**HMGB2 High mobility group protein B2 in Gallus gallus [F1NPU8]**

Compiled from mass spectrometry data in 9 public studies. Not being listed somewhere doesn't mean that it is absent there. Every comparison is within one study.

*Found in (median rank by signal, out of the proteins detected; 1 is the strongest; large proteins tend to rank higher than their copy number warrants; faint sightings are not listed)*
  bursa of Fabricius (Gallus gallus with Reticuloendotheliosis virus) [no. 65 of 5600 (1 study)]
  DT40 cells [no. 410 of 5100 (2 studies, 200 to 620)]
  chondrogenic micromass culture [no. 480 of 5900 (1 study)]
  midbrain [no. 1400 of 5800 (1 study)]
  brain [no. 1700 of 6300 (1 study)]
  DF-1 cells [no. 1500 of 2800 (1 study)]
  DF-1 cells (Gallus gallus with Infectious bursal disease virus) [no. 2000 of 2900 (1 study)]
  liver [no. 2900 of 5300 (1 study)]

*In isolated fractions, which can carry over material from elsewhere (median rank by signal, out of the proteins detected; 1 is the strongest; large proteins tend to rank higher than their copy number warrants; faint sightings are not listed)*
  DT40 cells, chromatin [no. 280 of 4200 (1 study)]

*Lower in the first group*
  day 15 vs day 1 of chondrogenic culture [chondrogenic micromass cultures from chicken embryonic limb bud chondroprogenitor cells]: 6.3-fold (n=3)
  day 6 vs day 1 of chondrogenic culture [chondrogenic micromass cultures from chicken embryonic limb bud chondroprogenitor cells]: 2.2-fold (n=3)

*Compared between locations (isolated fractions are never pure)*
  migrasomes (collagen) vs cell body [Gallus gallus embryo cells]: 1.6-fold lower (n=3)
  migrasomes (trypsin) vs cell body [Gallus gallus embryo cells]: 1.8-fold lower (n=2)